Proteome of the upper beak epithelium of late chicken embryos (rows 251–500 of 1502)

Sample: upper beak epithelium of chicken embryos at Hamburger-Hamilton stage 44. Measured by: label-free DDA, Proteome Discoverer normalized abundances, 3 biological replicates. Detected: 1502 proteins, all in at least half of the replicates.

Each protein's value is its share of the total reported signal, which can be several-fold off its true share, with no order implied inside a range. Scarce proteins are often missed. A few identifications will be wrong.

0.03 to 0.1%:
* 0807280A ovomucoid
* CAG31964.1 hypothetical protein RCJMB04_14i9
* CAG32038.1 hypothetical protein RCJMB04_16g5
* CAR80284.1 unnamed protein product
* COL1A2 Collagen alpha-2(I) chain
* EIF3L Eukaryotic translation initiation factor 3 subunit L
* inhouse_TGM1
* JAS03214.1 Z-linked ATP synthase, H+ transporting, mitochondrial F1 complex, alpha subunit 1, cardiac muscle
* NP_001026361.1 26S proteasome regulatory subunit 6A
* NP_001026759.1 6-phosphogluconolactonase
* NP_001264386.1 large ribosomal subunit protein eL33 isoform 1
* NP_001338368.2 epidermal differentiation protein containing Y motif 1
* NP_001383863.1 claw keratin
* RPL22 Large ribosomal subunit protein eL22
* RPL35 Large ribosomal subunit protein uL29
* RPS17 Small ribosomal subunit protein eS17
* VTG2 Vitellogenin-2
* XP_001234643.2 eukaryotic translation initiation factor 3 subunit D isoform X1
* XP_015132180.1 N-alpha-acetyltransferase 15, NatA auxiliary subunit
* XP_015133994.1 protein POF1B
* XP_015138332.1 cullin-associated NEDD8-dissociated protein 1
* XP_015155406.1 polypyrimidine tract-binding protein 1 isoform X1
* XP_015157021.1 ATP-dependent RNA helicase DDX3X isoform X1
* XP_040531519.1 heterogeneous nuclear ribonucleoprotein A3 isoform X1
* XP_040549255.1 trans-1,2-dihydrobenzene-1,2-diol dehydrogenase
* XP_046771924.1 60S ribosomal protein L34 isoform X1
* XP_046784627.1 spectrin alpha chain, non-erythrocytic 1 isoform X1
* XP_046792491.1 beta-hexosaminidase subunit beta
* XP_046800925.1 hornerin isoform X44
* XP_417405.4 40S ribosomal protein S21
* XP_424048.3 thimet oligopeptidase
* XP_425648.3 endonuclease domain-containing 1 protein

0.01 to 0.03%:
* 1QH4 D Chain D, CREATINE KINASE
* 1UHG A Chain A, Ovalbumin
* 2209256A rab2 gene
* 711682A hemoglobin AIIalpha
* A18473 hemoglobin alpha-E chain - chicken (fragments)
* AAA48988.1 nonmuscle myosin heavy chain
* AAS92200.1 type II alpha-keratin IIC
* AAS92203.1 beta-keratin
* AAZ38461.1 soluble epoxide hydrolase
* ACO1 Cytoplasmic aconitate hydratase
* ACP1 Low molecular weight phosphotyrosine protein phosphatase
* ACTG1 Actin, cytoplasmic 2
* ACTN1 Alpha-actinin-1
* ACTR2 Actin-related protein 2
* ACTR3 Actin-related protein 3
* ADF45507.1 fascin 1
* AHB17680.1 epidermal differentiation protein
* BAA75497.1 ezrin
* BDI00299.1 immunoglobulin Y heavy chain
* BTF3L4 Transcription factor BTF3 homolog 4
* CAA76273.1 apolipoprotein AIV
* CAG31001.1 hypothetical protein RCJMB04_1i11
* CAG31125.1 hypothetical protein RCJMB04_2j13
* CAG31299.1 hypothetical protein RCJMB04_4n15
* CAG31411.1 hypothetical protein RCJMB04_6b22
* CAG31501.1 hypothetical protein RCJMB04_7b21
* CAG31534.1 hypothetical protein RCJMB04_7i20
* CAG31674.1 hypothetical protein RCJMB04_9i5
* CAG31967.1 hypothetical protein RCJMB04_14j19
* CAG32009.1 hypothetical protein RCJMB04_15n8
* CAG32232.1 hypothetical protein RCJMB04_20i16
* CAG32296.1 hypothetical protein RCJMB04_22f12
* CAG32701.1 hypothetical protein RCJMB04_33e1
* CAH65098.1 hypothetical protein RCJMB04_3j20
* CAH65430.1 hypothetical protein RCJMB04_34d13
* CARS1 Cysteine--tRNA ligase, cytoplasmic
* CBV30363.1 unnamed protein product
* COL1A1 Collagen alpha-1(I) chain
* CTSB Cathepsin B
* DDX39B Spliceosome RNA helicase DDX39B
* EIF3H Eukaryotic translation initiation factor 3 subunit H
* EIF3J Eukaryotic translation initiation factor 3 subunit J
* EIF5A2 Eukaryotic translation initiation factor 5A-2
* ERP29 Endoplasmic reticulum resident protein 29
* FDPS Farnesyl pyrophosphate synthase
* H2A-IX Histone H2A.J
* HOPX Homeodomain-only protein
* HSP90B1 Endoplasmin
* HSPD1 60 kDa heat shock protein, mitochondrial
* IGF2BP3 Insulin-like growth factor 2 mRNA-binding protein 3
* JAS03170.1 Z-linked thioredoxin like 1
* LDHB L-lactate dehydrogenase B chain
* NMRAL1 NmrA-like family domain-containing protein 1
* NP_001006494.1 26S proteasome regulatory subunit 10B
* NP_001006501.1 adenosine kinase
* NP_001007906.1 proteasome subunit beta type-1
* NP_001007949.1 alpha-centractin
* NP_001012594.2 heat shock 70 kDa protein 4L
* NP_001012847.1 ubiquitin-like protein 3
* NP_001012878.2 proteasome subunit alpha type-2
* NP_001012893.1 saccharopine dehydrogenase-like oxidoreductase
* NP_001025828.2 huntingtin-interacting protein 1-related protein isoform 1
* NP_001026007.2 small ribosomal subunit protein uS3
* NP_001026348.2 transaldolase
* NP_001026416.3 glutathione S-transferase LANCL1
* NP_001026533.1 26S proteasome non-ATPase regulatory subunit 3
* NP_001026571.1 asparagine--tRNA ligase, cytoplasmic
* NP_001026711.1 ubiquitin-conjugating enzyme E2 K
* NP_001034376.2 acetyl-CoA acetyltransferase, cytosolic
* NP_001038137.2 calpain-1 catalytic subunit
* NP_001072963.1 actin-related protein 2/3 complex subunit 1A
* NP_001074329.2 tubulin beta-3 chain
* NP_001129149.1 eukaryotic peptide chain release factor GTP-binding subunit ERF3A
* NP_001135862.1 26S proteasome non-ATPase regulatory subunit 4
* NP_001182352.1 protein MEMO1
* NP_001244226.1 small ribosomal subunit protein eS10
* NP_001257591.1 ras-related protein Rab-1A
* NP_001264271.2 small ribosomal subunit protein eS24 isoform 1
* NP_001264435.2 3-keto-steroid reductase/17-beta-hydroxysteroid dehydrogenase 7 isoform 1
* NP_001264782.3 glutathione peroxidase 1
* NP_001264856.1 claw keratin-like 8
* NP_001278998.1 26S proteasome regulatory subunit 8
* NP_001289106.1 small ribosomal subunit protein eS28
* NP_001305926.1 keratin-associated protein 9-1-like
* NP_001333378.1 phospholipid hydroperoxide glutathione peroxidase, mitochondrial isoform B precursor
* NP_001376228.1 eukaryotic translation initiation factor 4H
* NP_001376244.1 ATP-dependent 6-phosphofructokinase, platelet type isoform 3
* NP_001376565.2 syntenin-2
* NP_001378926.1 eukaryotic translation initiation factor 3 subunit K
* NP_001383406.2 laminin subunit beta-1 precursor
* NP_001383571.1 cellular retinoic acid-binding protein 2
* NP_001384166.1 proline-rich protein 4-like
* NP_989928.1 eukaryotic translation initiation factor 2 subunit 2
* NUDT16L1 Tudor-interacting repair regulator protein
* P24032 Myosin regulatory light chain 2, smooth muscle minor isoform
* PAFAH1B1 Lissencephaly-1 homolog
* PSMA1 Proteasome subunit alpha type-1
* PSMA7 Proteasome subunit alpha type-7
* PSMC1 26S proteasome regulatory subunit 4
* PSMD1 26S proteasome non-ATPase regulatory subunit 1
* PSMD13 26S proteasome non-ATPase regulatory subunit 13
* PTGES3 Prostaglandin E synthase 3
* Q08393 Glutathione S-transferase
* RPL37A Large ribosomal subunit protein eL43
* S100A11 Protein S100-A11
* SRSF1 Serine/arginine-rich splicing factor 1
* TOM1 Target of Myb1 membrane trafficking protein
* TXN Thioredoxin
* VTG1 Vitellogenin-1
* WDR1 WD repeat-containing protein 1
* XP_001236782.2 ubiquitin thioesterase OTUB1
* XP_003642101.3 vesicular integral-membrane protein VIP36 isoform X2
* XP_004939873.2 desmocollin-2 isoform X3
* XP_015128553.2 trans-1,2-dihydrobenzene-1,2-diol dehydrogenase
* XP_015130669.2 CAP-Gly domain-containing linker protein 1 isoform X1
* XP_015134364.1 proteasome subunit alpha type-4 isoform X1
* XP_015138083.2 desmocollin-2 isoform X1
* XP_015138735.2 protein FAM83H
* XP_015140475.3 CAD protein isoform X1
* XP_015142012.2 ovomucin isoform X1
* XP_015142261.3 ribonuclease inhibitor isoform X2
* XP_015145579.2 tubulin alpha-4A chain
* XP_015146362.1 uricase
* XP_015149956.1 V-type proton ATPase catalytic subunit A isoform X1
* XP_015150910.1 rho GDP-dissociation inhibitor 1 isoform X1
* XP_015151879.2 NSFL1 cofactor p47 isoform X1
* XP_015153284.1 probable beta-D-xylosidase 2
* XP_015154772.1 26S proteasome non-ATPase regulatory subunit 11 isoform X3
* XP_025000010.2 calponin-2 isoform X1
* XP_025001044.1 dynactin subunit 2 isoform X1
* XP_025001578.1 methylthioribose-1-phosphate isomerase
* XP_025001581.1 dnaJ homolog subfamily B member 1 isoform X1
* XP_025001583.1 eukaryotic translation initiation factor 3 subunit G
* XP_025009228.2 arylacetamide deacetylase isoform X1
* XP_040507028.1 protein/nucleic acid deglycase DJ-1 isoform X1
* XP_040507650.1 acyl-protein thioesterase 2 isoform X1
* XP_040507774.1 adenylyl cyclase-associated protein 1 isoform X1
* XP_040508475.1 keratin-associated protein 9-1 isoform X3
* XP_040509448.1 heterogeneous nuclear ribonucleoprotein M isoform X1
* XP_040510918.1 proteasome subunit beta type-5 isoform X1
* XP_040511027.1 26S proteasome non-ATPase regulatory subunit 8 isoform X1
* XP_040512775.2 eukaryotic translation initiation factor 3 subunit C-like, partial
* XP_040512782.1 fructose-bisphosphate aldolase A
* XP_040513173.1 N-alpha-acetyltransferase 10, partial
* XP_040513251.1 ubiquitin-like modifier-activating enzyme 1 isoform X1, partial
* XP_040513252.1 eukaryotic translation initiation factor 3 subunit C-like
* XP_040513625.1 tripeptidyl-peptidase 2 isoform X1
* XP_040517535.1 ubiquitin carboxyl-terminal hydrolase 5 isoform X1
* XP_040518490.1 prostatic acid phosphatase isoform X1
* XP_040519372.1 1-phosphatidylinositol 4,5-bisphosphate phosphodiesterase delta-1 isoform X1
* XP_040520893.1 desmoplakin isoform X1
* XP_040521140.1 lymphocyte antigen 6E
* XP_040521141.2 lymphocyte antigen 6E
* XP_040521609.1 peroxisomal carnitine O-octanoyltransferase
* XP_040521775.1 endoplasmic reticulum resident protein 44
* XP_040522737.2 beta/gamma crystallin domain-containing protein 1 isoform X1
* XP_040523530.1 lactoylglutathione lyase isoform X2
* XP_040524769.1 protein disulfide-isomerase A6
* XP_040524881.1 heterogeneous nuclear ribonucleoprotein U
* XP_040525423.1 60S ribosomal protein L36a
* XP_040526226.1 protein POF1B
* XP_040527113.1 eukaryotic translation initiation factor 4E isoform X1
* XP_040528138.1 tryptophan--tRNA ligase, cytoplasmic
* XP_040528474.1 aldehyde dehydrogenase family 3 member B1
* XP_040530293.1 inorganic pyrophosphatase
* XP_040533621.1 hornerin isoform X3
* XP_040533917.1 4-trimethylaminobutyraldehyde dehydrogenase
* XP_040535010.1 coatomer subunit beta'
* XP_040536910.1 C-factor
* XP_040537262.1 gigaxonin isoform X1
* XP_040537928.1 isoleucine--tRNA ligase, cytoplasmic isoform X1
* XP_040538426.1 epidermal differentiation-specific protein-like
* XP_040538806.1 eukaryotic peptide chain release factor subunit 1
* XP_040539023.1 serine protease inhibitor Kazal-type 5 isoform X1
* XP_040544618.1 protein-glutamine gamma-glutamyltransferase 6 isoform X3
* XP_040544623.1 protein-glutamine gamma-glutamyltransferase E isoform X2
* XP_040547949.1 importin subunit beta-1
* XP_040547973.1 proteasome subunit beta type-3
* XP_040548184.2 feather keratin 1-like isoform X2
* XP_040549891.1 uridylate-specific endoribonuclease
* XP_040550309.1 40S ribosomal protein S5, partial
* XP_040550998.1 kallikrein-6-like
* XP_040551243.1 heterogeneous nuclear ribonucleoprotein U-like protein 2
* XP_040560669.1 UMP-CMP kinase isoform X1
* XP_046755365.1 alanine--tRNA ligase, cytoplasmic isoform X1
* XP_046757617.1 gelsolin isoform X5
* XP_046758029.1 60S ribosomal protein L38 isoform X1
* XP_046758844.1 lysosomal protective protein isoform X1
* XP_046759884.1 methanethiol oxidase isoform X1
* XP_046761274.1 calpastatin isoform X1
* XP_046764314.1 ester hydrolase C11orf54 homolog isoform X1
* XP_046766812.1 ADP-ribosylation factor 1 isoform X1
* XP_046767099.1 heterogeneous nuclear ribonucleoproteins A2/B1 isoform X1
* XP_046769165.1 heat shock cognate protein HSP 90-beta isoform X1
* XP_046769286.1 cystatin isoform X1
* XP_046771235.1 glutathione S-transferase isoform X2
* XP_046771694.1 plastin-3 isoform X2
* XP_046774661.1 eukaryotic translation initiation factor 5 isoform X1
* XP_046775807.1 voltage-dependent anion-selective channel protein 2 isoform X1
* XP_046779627.1 nucleolin isoform X5
* XP_046780034.1 sialidase-2 isoform X7
* XP_046781162.1 dnaJ homolog subfamily A member 4 isoform X1
* XP_046781377.1 nuclear transport factor 2 isoform X1
* XP_046781620.1 lysine--tRNA ligase isoform X1
* XP_046781917.1 filamin-B isoform X6
* XP_046783248.1 ras-related C3 botulinum toxin substrate 1 isoform X1
* XP_046788626.1 cornulin isoform X1
* XP_046789182.1 ATP-citrate synthase isoform X3
* XP_046789554.1 synaptic vesicle membrane protein VAT-1 homolog
* XP_046793625.1 neuroblast differentiation-associated protein AHNAK-like
* XP_415765.4 malate dehydrogenase, mitochondrial isoform X1
* XP_416260.2 probable ATP-dependent RNA helicase DDX17
* XP_418163.5 keratin, type I cytoskeletal 19 isoform X1
* XP_418430.2 protein NDRG1 isoform X2
* XP_419897.5 BAG family molecular chaperone regulator 2 isoform X1
* YARS1 Tyrosine--tRNA ligase, cytoplasmic
* YOD1 Ubiquitin thioesterase OTU1
* YWHAG 14-3-3 protein gamma